# Chromatin lysate proteins of human BLaER1 cells 6 h into transdifferentiation after ML-792 SUMOylation inhibition versus vehicle

BLaER1 leukemic pre-B cells carry a CEBPA-estrogen receptor fusion that drives conversion into macrophage-like cells when beta-estradiol is added with IL-3 and CSF-1. The cells were pre-treated for 24 h with ML-792, an inhibitor of the SUMO-activating enzyme, or with DMSO, then induced for 6 h. Formaldehyde-crosslinked, sonicated chromatin lysates were digested by protein aggregation capture.

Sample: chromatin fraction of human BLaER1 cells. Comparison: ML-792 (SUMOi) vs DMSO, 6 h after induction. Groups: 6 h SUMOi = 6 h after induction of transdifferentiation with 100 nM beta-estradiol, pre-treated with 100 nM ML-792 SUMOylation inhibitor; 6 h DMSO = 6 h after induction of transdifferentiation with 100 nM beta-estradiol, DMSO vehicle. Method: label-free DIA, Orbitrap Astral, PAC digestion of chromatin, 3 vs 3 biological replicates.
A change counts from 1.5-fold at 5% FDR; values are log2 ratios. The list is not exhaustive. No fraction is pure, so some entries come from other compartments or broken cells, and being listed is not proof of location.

Of 4288 proteins tested, 1 was higher and none lower in “6 h SUMOi” than in “6 h DMSO”.

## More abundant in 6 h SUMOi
- SERPINH1  +1.3, 3/3 agree

Serpin H1 (HSP47), an endoplasmic reticulum collagen chaperone, is the one protein that clearly rises. Early in conversion, blocking SUMOylation barely alters this lysate.